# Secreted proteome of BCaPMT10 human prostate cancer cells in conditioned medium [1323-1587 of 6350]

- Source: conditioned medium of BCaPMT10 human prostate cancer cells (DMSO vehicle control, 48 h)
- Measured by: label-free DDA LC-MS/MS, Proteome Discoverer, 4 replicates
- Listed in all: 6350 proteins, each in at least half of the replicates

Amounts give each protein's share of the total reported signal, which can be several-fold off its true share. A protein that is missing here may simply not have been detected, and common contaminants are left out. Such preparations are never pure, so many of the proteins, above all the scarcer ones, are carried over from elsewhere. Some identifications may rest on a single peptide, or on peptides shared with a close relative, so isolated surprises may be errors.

rank,gene,accession,protein_name,share (ppm),usual_location
1323,TFAM,Q00059,"Transcription factor A, mitochondrial",83,mitochondrion
1324,TBCB,Q99426,Tubulin-folding cofactor B,82,cytoplasm and cytoskeleton
1325,PACSIN2,Q9UNF0,Protein kinase C and casein kinase substrate in neurons protein 2,82,cytoplasm and cytoskeleton
1326,MCCC2,Q9HCC0,"Methylcrotonoyl-CoA carboxylase beta chain, mitochondrial",82,mitochondrion
1327,PSMB2,P49721,Proteasome subunit beta type-2,82,cytoplasm and nucleus
1328,NUCKS1,Q9H1E3,Nuclear ubiquitous casein and cyclin-dependent kinase substrate 1,82,nucleus and chromosome
1329,SDCBP,O00560,Syntenin-1,82,cell junction and focal adhesion
1330,CABP7,Q86V35,Calcium-binding protein 7,82,Golgi and cytoplasm
1331,TMOD2,Q9NZR1,Tropomodulin-2,82,cytoplasm and cytoskeleton
1332,RTRAF,Q9Y224,"RNA transcription, translation and transport factor protein",82,nucleus and cytoplasm
1333,ELOB,Q15370,Elongin-B,82,nucleus
1334,UBE2K,P61086,Ubiquitin-conjugating enzyme E2 K,82,cytoplasm
1335,PRNP,P04156,Major prion protein,82,cell membrane and Golgi
1336,GNS,P15586,N-acetylglucosamine-6-sulfatase,82,lysosome
1337,RAB6A,P20340,Ras-related protein Rab-6A,82,Golgi and cytoplasmic vesicle
1338,TCIRG1,Q13488,V-type proton ATPase 116 kDa subunit a 3,81,membrane
1339,NALCN,Q8IZF0,Sodium leak channel NALCN,81,cell membrane
1340,PCK2,Q16822,"Phosphoenolpyruvate carboxykinase [GTP], mitochondrial",81,mitochondrion
1341,CBFA2T3,O75081,Protein CBFA2T3,81,nucleus and nucleolus
1342,FAF1,Q9UNN5,FAS-associated factor 1,81,nucleus
1343,ACSL4,O60488,Long-chain-fatty-acid--CoA ligase 4,81,mitochondrion and peroxisome
1344,FAU,P62861,Ubiquitin-like FUBI-ribosomal protein eS30 fusion protein,81,cytoplasm and nucleus
1345,SPINT2,O43291,Kunitz-type protease inhibitor 2,81,cell membrane and cytoplasm
1346,AGR3,Q8TD06,Anterior gradient protein 3,81,endoplasmic reticulum
1347,GDI1,P31150,Rab GDP dissociation inhibitor alpha,81,cytoplasm and Golgi
1348,HMGA2,P52926,High mobility group protein HMGI-C,80,nucleus
1349,UBE2L3,P68036,Ubiquitin-conjugating enzyme E2 L3,80,nucleus and cytoplasm
1350,MECOM,Q03112,Histone-lysine N-methyltransferase MECOM,80,nucleus and cytoplasm
1351,AGA,P20933,N(4)-(beta-N-acetylglucosaminyl)-L-asparaginase,80,lysosome
1352,OTUB1,Q96FW1,Ubiquitin thioesterase OTUB1,80,cytoplasm
1353,MAP4,P27816,Microtubule-associated protein 4,80,cytoplasm and cytoskeleton
1354,BCAM,P50895,Basal cell adhesion molecule,80,cell membrane
1355,PSMD12,O00232,26S proteasome non-ATPase regulatory subunit 12,79,
1356,RFC4,P35249,Replication factor C subunit 4,79,nucleus
1357,GCFC2,P16383,Intron Large complex component GCFC2,79,nucleus and nucleoplasm
1358,ECHDC1,Q9NTX5,Ethylmalonyl-CoA decarboxylase,79,cytoplasm and cytosol
1359,IFI30,P13284,Gamma-interferon-inducible lysosomal thiol reductase,79,secreted and lysosome
1360,MFAP2,P55001,Microfibrillar-associated protein 2,79,secreted and extracellular space
1361,LRP11,Q86VZ4,Low-density lipoprotein receptor-related protein 11,79,membrane
1362,DNM1,Q05193,Dynamin-1,79,cell membrane and membrane
1363,MROH1,Q8NDA8,Maestro heat-like repeat-containing protein family member 1,79,lysosome
1364,ATP6V1A,P38606,V-type proton ATPase catalytic subunit A,79,cytoplasm and cytosol
1365,VBP1,P61758,Prefoldin subunit 3,79,cytoplasm and nucleus
1366,DLG1,Q12959,Disks large homolog 1,79,cell membrane and basolateral cell membrane
1367,DCTN2,Q13561,Dynactin subunit 2,78,cytoplasm and cytoskeleton
1368,PXN,P49023,Paxillin,78,cytoplasm and cytoskeleton
1369,STMN4,Q9H169,Stathmin-4,78,Golgi and cell projection
1370,PKP2,Q99959,Plakophilin-2,78,nucleus and cell junction
1371,DLAT,P10515,"Dihydrolipoyllysine-residue acetyltransferase component of pyruvate dehydrogenase complex, mitochondrial",78,mitochondrion
1372,RTL6,Q6ICC9,Retrotransposon Gag-like protein 6,78,
1373,TJP2,Q9UDY2,Tight junction protein 2,78,cell junction and adherens junction
1374,SNAP23,O00161,Synaptosomal-associated protein 23,78,cell membrane and synapse
1375,NIBAN1,Q9BZQ8,Protein Niban 1,78,cytoplasm and membrane
1376,ACADVL,P49748,"Very long-chain specific acyl-CoA dehydrogenase, mitochondrial",77,mitochondrion
1377,PSMD7,P51665,26S proteasome non-ATPase regulatory subunit 7,77,
1378,ACADM,P11310,"Medium-chain specific acyl-CoA dehydrogenase, mitochondrial",77,mitochondrion
1379,SELENOF,O60613,Selenoprotein F,77,endoplasmic reticulum
1380,TOP2A,P11388,DNA topoisomerase 2-alpha,77,cytoplasm and nucleus
1381,SQSTM1,Q13501,Sequestosome-1,77,cytoplasmic vesicle and autophagosome
1382,ECPAS,Q5VYK3,Proteasome adapter and scaffold protein ECM29,77,endoplasmic reticulum and endosome
1383,CFD,P00746,Complement factor D,76,secreted
1384,KLK11,Q9UBX7,Kallikrein-11,76,secreted and Golgi
1385,SRP54,P61011,Signal recognition particle subunit SRP54,76,nucleus and cytoplasm
1386,LRRC17,Q8N6Y2,Leucine-rich repeat-containing protein 17,76,secreted and extracellular space
1387,PNPT1,Q8TCS8,"Polyribonucleotide nucleotidyltransferase 1, mitochondrial",76,cytoplasm and mitochondrion
1388,LAMP2,P13473,Lysosome-associated membrane glycoprotein 2,76,lysosome and endosome membrane
1389,FTH1,P02794,Ferritin heavy chain,76,cytoplasm and lysosome
1390,SMC2,O95347,Structural maintenance of chromosomes protein 2,76,nucleus and cytoplasm
1391,CSNK2A1,P68400,Casein kinase II subunit alpha,76,nucleus
1392,RAP2B,P61225,Ras-related protein Rap-2b,76,recycling endosome membrane
1393,M6PR,P20645,Cation-dependent mannose-6-phosphate receptor,75,lysosome
1394,NMD3,Q96D46,60S ribosomal export protein NMD3,75,cytoplasm and nucleus
1395,DPYSL3,Q14195,Dihydropyrimidinase-related protein 3,75,cytoplasm and cell projection
1396,EIF1AX,P47813,"Eukaryotic translation initiation factor 1A, X-chromosomal",75,cytoplasm
1397,NRDC,O43847,Nardilysin,75,mitochondrion and cell projection
1398,RBM10,P98175,RNA-binding protein 10,75,nucleus
1399,ZNF280D,Q6N043,Zinc finger protein 280D,75,nucleus
1400,SQOR,Q9Y6N5,"Sulfide:quinone oxidoreductase, mitochondrial",75,mitochondrion
1401,HEATR1,Q9H583,HEAT repeat-containing protein 1,75,nucleus and nucleolus
1402,SHMT1,P34896,"Serine hydroxymethyltransferase, cytosolic",75,cytoplasm
1403,EIF3E,P60228,Eukaryotic translation initiation factor 3 subunit E,75,cytoplasm and nucleus
1404,DIP2B,Q9P265,Disco-interacting protein 2 homolog B,74,cell projection and dendrite
1405,TP53,P04637,Cellular tumor antigen p53,74,cytoplasm and nucleus
1406,CDV3,Q9UKY7,Protein CDV3 homolog,74,cytoplasm
1407,TUBB4A,P04350,Tubulin beta-4A chain,74,cytoplasm and cytoskeleton
1408,PSMC4,P43686,26S proteasome regulatory subunit 6B,74,cytoplasm and nucleus
1409,SEC24D,O94855,Protein transport protein Sec24D,74,cytoplasmic vesicle and copii-coated vesicle membrane
1410,NAA10,P41227,N-alpha-acetyltransferase 10,74,cytoplasm and nucleus
1411,VEGFA,P15692,"Vascular endothelial growth factor A, long form",74,cytoplasm and nucleus
1412,TGOLN2,O43493,Trans-Golgi network integral membrane protein 2,74,cell membrane and Golgi
1413,CYFIP1,Q7L576,Cytoplasmic FMR1-interacting protein 1,74,cytoplasm and perinuclear region
1414,PFN2,P35080,Profilin-2,74,cytoplasm and cytoskeleton
1415,BAG2,O95816,BAG family molecular chaperone regulator 2,73,
1416,DDX18,Q9NVP1,ATP-dependent RNA helicase DDX18,73,nucleus and nucleolus
1417,RRAS2,P62070,Ras-related protein R-Ras2,73,cell membrane and Golgi
1418,ACP1,P24666,Low molecular weight phosphotyrosine protein phosphatase,73,cytoplasm
1419,SRC,P12931,Proto-oncogene tyrosine-protein kinase Src,73,cell membrane and mitochondrion
1420,PSMB3,P49720,Proteasome subunit beta type-3,73,cytoplasm and nucleus
1421,GFM1,Q96RP9,"Elongation factor G, mitochondrial",73,mitochondrion
1422,CNDP2,Q96KP4,Cytosolic non-specific dipeptidase,73,cytoplasm
1423,SNRPD1,P62314,Small nuclear ribonucleoprotein Sm D1,73,cytoplasm and cytosol
1424,U2AF1,Q01081,Splicing factor U2AF 35 kDa subunit,73,nucleus
1425,KLC1,Q07866,Kinesin light chain 1,72,cell projection and growth cone
1426,TARDBP,Q13148,TAR DNA-binding protein 43,72,nucleus and cytoplasm
1427,U2SURP,O15042,U2 snRNP-associated SURP motif-containing protein,72,nucleus
1428,LRRC47,Q8N1G4,Leucine-rich repeat-containing protein 47,72,
1429,PACSIN3,Q9UKS6,Protein kinase C and casein kinase substrate in neurons protein 3,72,cytoplasm and cell membrane
1430,FAF2,Q96CS3,FAS-associated factor 2,72,cytoplasm and lipid droplet
1431,ATP6V1E1,P36543,V-type proton ATPase subunit E 1,72,apical cell membrane and cytoplasmic vesicle
1432,BTF3,P20290,Transcription factor BTF3,72,cytoplasm and nucleus
1433,ELOC,Q15369,Elongin-C,72,nucleus
1434,TRMT10C,Q7L0Y3,tRNA methyltransferase 10 homolog C,72,mitochondrion
1435,SUGT1,Q9Y2Z0,Protein SGT1 homolog,72,cytoplasm and nucleus
1436,FDFT1,P37268,Squalene synthase,72,endoplasmic reticulum
1437,EFHD2,Q96C19,EF-hand domain-containing protein D2,72,membrane raft
1438,AHCYL2,Q96HN2,Adenosylhomocysteinase 3,72,cytoplasm and microsome
1439,EDF1,O60869,Endothelial differentiation-related factor 1,71,cytoplasm and nucleus
1440,NSFL1C,Q9UNZ2,NSFL1 cofactor p47,71,nucleus and Golgi
1441,PICALM,Q13492,Phosphatidylinositol-binding clathrin assembly protein,71,cell membrane and membrane
1442,ARPC4,P59998,Actin-related protein 2/3 complex subunit 4,71,cytoplasm and cytoskeleton
1443,NIBAN2,Q96TA1,Protein Niban 2,71,cytoplasm and cytosol
1444,RPL37,P61927,Large ribosomal subunit protein eL37,71,cytoplasm
1445,APEH,P13798,Acylamino-acid-releasing enzyme,71,cytoplasm
1446,HNRNPH2,P55795,Heterogeneous nuclear ribonucleoprotein H2,70,nucleus and nucleoplasm
1447,SRI,P30626,Sorcin,70,cytoplasm and sarcoplasmic reticulum membrane
1448,IARS2,Q9NSE4,"Isoleucine--tRNA ligase, mitochondrial",70,mitochondrion
1449,SOD2,P04179,"Superoxide dismutase [Mn], mitochondrial",70,mitochondrion
1450,EIF4G3,O43432,Eukaryotic translation initiation factor 4 gamma 3,70,
1451,LIN7C,Q9NUP9,Protein lin-7 homolog C,70,cell membrane and basolateral cell membrane
1452,CARNS1,A5YM72,Carnosine synthase 1,69,
1453,GNAS,Q5JWF2,Guanine nucleotide-binding protein G(s) subunit alpha isoforms XLas,69,cell membrane and apical cell membrane
1454,MMTAG2,Q9BU76,Multiple myeloma tumor-associated protein 2,69,
1455,UHRF1,Q96T88,E3 ubiquitin-protein ligase UHRF1,69,nucleus
1456,LARS1,Q9P2J5,"Leucine--tRNA ligase, cytoplasmic",69,cytoplasm
1457,UBAC2,Q8NBM4,Ubiquitin-associated domain-containing protein 2,69,endoplasmic reticulum
1458,MYADM,Q96S97,Myeloid-associated differentiation marker,69,membrane
1459,TNC,P24821,Tenascin,69,secreted and extracellular space
1460,GLS2,Q9UI32,"Glutaminase liver isoform, mitochondrial",69,mitochondrion
1461,GALE,Q14376,UDP-glucose 4-epimerase,69,
1462,PSMB7,Q99436,Proteasome subunit beta type-7,68,cytoplasm and nucleus
1463,PRIM2,P49643,DNA primase large subunit,68,
1464,MRTO4,Q9UKD2,mRNA turnover protein 4 homolog,68,nucleus and nucleolus
1465,PYCR2,Q96C36,Pyrroline-5-carboxylate reductase 2,68,cytoplasm and mitochondrion
1466,ECH1,Q13011,"Delta(3,5)-Delta(2,4)-dienoyl-CoA isomerase, mitochondrial",68,mitochondrion and peroxisome
1467,ATP5PD,O75947,"ATP synthase peripheral stalk subunit d, mitochondrial",68,mitochondrion
1468,CAPNS1,P04632,Calpain small subunit 1,67,cytoplasm and cell membrane
1469,SDC1,P18827,Syndecan-1,67,membrane and secreted
1470,KIAA0319L,Q8IZA0,Dyslexia-associated protein KIAA0319-like protein,67,cytoplasmic granule membrane and Golgi
1471,PRPF6,O94906,Pre-mRNA-processing factor 6,67,nucleus and nucleoplasm
1472,TMEM126A,Q9H061,Transmembrane protein 126A,67,mitochondrion
1473,PRMT1,Q99873,Protein arginine N-methyltransferase 1,67,nucleus and nucleoplasm
1474,CTPS1,P17812,CTP synthase 1,67,cytoplasm and cytosol
1475,AKR7A2,O43488,Aflatoxin B1 aldehyde reductase member 2,67,mitochondrion and Golgi
1476,ENSA,O43768,Alpha-endosulfine,67,cytoplasm
1477,MAST3,O60307,Microtubule-associated serine/threonine-protein kinase 3,67,cytoplasm
1478,UBA2,Q9UBT2,SUMO-activating enzyme subunit 2,67,cytoplasm and nucleus
1479,MRE11,P49959,Double-strand break repair protein MRE11,67,nucleus and chromosome
1480,CARS1,P49589,"Cysteine--tRNA ligase, cytoplasmic",67,cytoplasm
1481,MROH8,Q9H579,Protein MROH8,67,
1482,PLBD2,Q8NHP8,Putative phospholipase B-like 2,67,lysosome
1483,AGK,Q53H12,"Acylglycerol kinase, mitochondrial",67,mitochondrion
1484,RPS29,P62273,Small ribosomal subunit protein uS14,67,cytoplasm and cytosol
1485,CLIC4,Q9Y696,Chloride intracellular channel protein 4,67,cytoplasm and cytoskeleton
1486,ENO2,P09104,Gamma-enolase,66,cytoplasm and cell membrane
1487,DDT,P30046,D-dopachrome decarboxylase,66,cytoplasm
1488,SLFN11,Q7Z7L1,Schlafen family member 11,66,nucleus and chromosome
1489,SRRT,Q9BXP5,Serrate RNA effector molecule homolog,66,nucleus and nucleoplasm
1490,RRP1B,Q14684,Ribosomal RNA processing protein 1 homolog B,66,nucleus and nucleolus
1491,RHOG,P84095,Rho-related GTP-binding protein RhoG,66,cell membrane
1492,PATL1,Q86TB9,Protein PAT1 homolog 1,66,cytoplasm and p-body
1493,AK2,P54819,"Adenylate kinase 2, mitochondrial",66,mitochondrion
1494,TECR,Q9NZ01,Very-long-chain enoyl-CoA reductase,66,endoplasmic reticulum
1495,COX5B,P10606,"Cytochrome c oxidase subunit 5B, mitochondrial",65,mitochondrion
1496,PABPC4,Q13310,Polyadenylate-binding protein 4,65,cytoplasm
1497,RAE1,P78406,mRNA export factor RAE1,65,cytoplasm and nucleus
1498,GBA1,P04062,Lysosomal acid glucosylceramidase,65,lysosome
1499,PLPBP,O94903,Pyridoxal phosphate homeostasis protein,65,
1500,CTSA,P10619,Lysosomal protective protein,65,lysosome
1501,DEK,P35659,Protein DEK,65,nucleus
1502,SNRPA,P09012,U1 small nuclear ribonucleoprotein A,65,nucleus
1503,H1-10,Q92522,Histone H1.10,65,nucleus and chromosome
1504,COL6A1,P12109,Collagen alpha-1(VI) chain,65,secreted and extracellular space
1505,MMP14,P50281,Matrix metalloproteinase-14,64,cell membrane and melanosome
1506,ANXA13,P27216,Annexin A13,64,apical cell membrane and cell membrane
1507,EIF4H,Q15056,Eukaryotic translation initiation factor 4H,64,cytoplasm and perinuclear region
1508,PTPN11,Q06124,Tyrosine-protein phosphatase non-receptor type 11,64,cytoplasm and nucleus
1509,CRIP1,P50238,Cysteine-rich protein 1,64,
1510,PDCD5,O14737,Programmed cell death protein 5,64,
1511,PABPC1L2A,Q5JQF8,Polyadenylate-binding protein 1-like 2,64,
1512,PPL,O60437,Periplakin,64,cell junction and desmosome
1513,SPTA1,P02549,"Spectrin alpha chain, erythrocytic 1",64,cytoplasm and cytoskeleton
1514,SMG5,Q9UPR3,Nonsense-mediated mRNA decay factor SMG5,64,cytoplasm and nucleus
1515,MFGE8,Q08431,Lactadherin,64,membrane and secreted
1516,BCCIP,Q9P287,BRCA2 and CDKN1A-interacting protein,64,nucleus and cytoplasm
1517,PFDN5,Q99471,Prefoldin subunit 5,64,nucleus and cytoplasm
1518,PDGFA,P04085,Platelet-derived growth factor subunit A,63,secreted
1519,SAMHD1,Q9Y3Z3,Deoxynucleoside triphosphate triphosphohydrolase SAMHD1,63,nucleus and chromosome
1520,SRPK1,Q96SB4,SRSF protein kinase 1,63,cytoplasm and nucleus
1521,ADAM20,O43506,Disintegrin and metalloproteinase domain-containing protein 20,63,membrane
1522,ARID4B,Q4LE39,AT-rich interactive domain-containing protein 4B,63,nucleus and cytoplasm
1523,SRPRB,Q9Y5M8,Signal recognition particle receptor subunit beta,63,endoplasmic reticulum
1524,HSPA2,P54652,Heat shock-related 70 kDa protein 2,63,cytoplasm and cytoskeleton
1525,PAF1,Q8N7H5,RNA polymerase II-associated factor 1 homolog,63,nucleus
1526,RAB21,Q9UL25,Ras-related protein Rab-21,63,endoplasmic reticulum and Golgi
1527,NDRG1,Q92597,Protein NDRG1,63,cytoplasm and cytosol
1528,RPRD1B,Q9NQG5,Regulation of nuclear pre-mRNA domain-containing protein 1B,62,nucleus
1529,VMA12,Q8N511,Vacuolar ATPase assembly protein VMA12,62,cytoplasmic vesicle and copi-coated vesicle membrane
1530,MCM5,P33992,DNA replication licensing factor MCM5,62,nucleus and chromosome
1531,NUP155,O75694,Nuclear pore complex protein Nup155,62,nucleus and nuclear pore complex
1532,NCKAP1L,P55160,Nck-associated protein 1-like,62,cell membrane and cytoplasm
1533,EP400,Q96L91,E1A-binding protein p400,62,nucleus
1534,SURF1,Q15526,Surfeit locus protein 1,62,mitochondrion
1535,CKMT1A,P12532,"Creatine kinase U-type, mitochondrial",62,mitochondrion
1536,EWSR1,Q01844,RNA-binding protein EWS,62,nucleus and cytoplasm
1537,PPA2,Q9H2U2,"Inorganic pyrophosphatase 2, mitochondrial",62,mitochondrion
1538,POLR2A,P24928,DNA-directed RNA polymerase II subunit RPB1,62,nucleus and cytoplasm
1539,GALNS,P34059,N-acetylgalactosamine-6-sulfatase,62,lysosome
1540,P4HA2,O15460,Prolyl 4-hydroxylase subunit alpha-2,62,endoplasmic reticulum
1541,SHISA5,Q8N114,Protein shisa-5,62,endoplasmic reticulum and nucleus
1542,GPCPD1,Q9NPB8,Glycerophosphocholine phosphodiesterase GPCPD1,62,cytoplasm and cytosol
1543,USO1,O60763,General vesicular transport factor p115,62,cytoplasm and cytosol
1544,NEFL,P07196,Neurofilament light polypeptide,61,cell projection and axon
1545,EIF2A,Q9BY44,Eukaryotic translation initiation factor 2A,61,
1546,ABCF1,Q8NE71,ATP-binding cassette sub-family F member 1,61,cytoplasm and nucleus
1547,EDC4,Q6P2E9,Enhancer of mRNA-decapping protein 4,61,cytoplasm and p-body
1548,AK4,P27144,"Adenylate kinase 4, mitochondrial",61,mitochondrion
1549,ATP5IF1,Q9UII2,"ATPase inhibitor, mitochondrial",61,mitochondrion
1550,ARHGAP29,Q52LW3,Rho GTPase-activating protein 29,61,
1551,SYNPO,Q8N3V7,Synaptopodin,61,cytoplasm and cytoskeleton
1552,PPP3CA,Q08209,Protein phosphatase 3 catalytic subunit alpha,61,cytoplasm and cell membrane
1553,PABPN1,Q86U42,Polyadenylate-binding protein 2,61,nucleus and cytoplasm
1554,NPTX1,Q15818,Neuronal pentraxin-1,61,secreted and cytoplasmic vesicle
1555,METAP1,P53582,Methionine aminopeptidase 1,61,cytoplasm
1556,LIPG,Q9Y5X9,Endothelial lipase,61,secreted
1557,ADK,P55263,Adenosine kinase,61,nucleus and cytoplasm
1558,RBM19,Q9Y4C8,Probable RNA-binding protein 19,60,nucleus and nucleolus
1559,RPA1,P27694,Replication protein A 70 kDa DNA-binding subunit,60,nucleus and pml body
1560,RBM7,Q9Y580,RNA-binding protein 7,60,nucleus and nucleoplasm
1561,LARP1,Q6PKG0,La-related protein 1,60,cytoplasm and cytoplasmic granule
1562,RALB,P11234,Ras-related protein Ral-B,60,cell membrane and midbody
1563,SEMA3C,Q99985,Semaphorin-3C,60,secreted
1564,AP1G1,O43747,AP-1 complex subunit gamma-1,60,Golgi and cytoplasmic vesicle
1565,HLA-B,P01889,"HLA class I histocompatibility antigen, B alpha chain",60,cell membrane and endoplasmic reticulum
1566,IKBKE-AS1,Q96MC9,Putative uncharacterized protein IKBKE-AS1,60,
1567,EMC1,Q8N766,ER membrane protein complex subunit 1,60,endoplasmic reticulum
1568,GIPC1,O14908,PDZ domain-containing protein GIPC1,60,cytoplasm and membrane
1569,AKR1B15,C9JRZ8,Aldo-keto reductase family 1 member B15,60,mitochondrion and cytoplasm
1570,QDPR,P09417,Dihydropteridine reductase,60,
1571,PCDH7,O60245,Protocadherin-7,60,cell membrane
1572,PRKAR1A,P10644,cAMP-dependent protein kinase type I-alpha regulatory subunit,60,cell membrane
1573,IGBP1,P78318,Immunoglobulin-binding protein 1,60,cytoplasm
1574,AFDN,P55196,Afadin,60,cell junction and adherens junction
1575,BZW1,Q7L1Q6,eIF5-mimic protein 2,59,
1576,AGL,P35573,Glycogen debranching enzyme,59,cytoplasm
1577,IQSEC2,Q5JU85,IQ motif and SEC7 domain-containing protein 2,59,cytoplasm
1578,ACADSB,P45954,"Short/branched chain specific acyl-CoA dehydrogenase, mitochondrial",59,mitochondrion
1579,FTSJ3,Q8IY81,pre-rRNA 2'-O-ribose RNA methyltransferase FTSJ3,59,nucleus and nucleolus
1580,XRN2,Q9H0D6,5'-3' exoribonuclease 2,59,nucleus and nucleolus
1581,DDX24,Q9GZR7,ATP-dependent RNA helicase DDX24,59,cytoplasm and nucleus
1582,MSLN,Q13421,Mesothelin,59,cell membrane and Golgi
1583,SLC35F3,Q8IY50,Solute carrier family 35 member F3,59,membrane
1584,SCFD1,Q8WVM8,Sec1 family domain-containing protein 1,59,cytoplasm and endoplasmic reticulum
1585,IPO7,O95373,Importin-7,59,cytoplasm and nucleus
1586,ATAD1,Q8NBU5,Outer mitochondrial transmembrane helix translocase,59,mitochondrion and peroxisome
1587,ACACA,Q13085,Acetyl-CoA carboxylase 1,59,cytoplasm and cytosol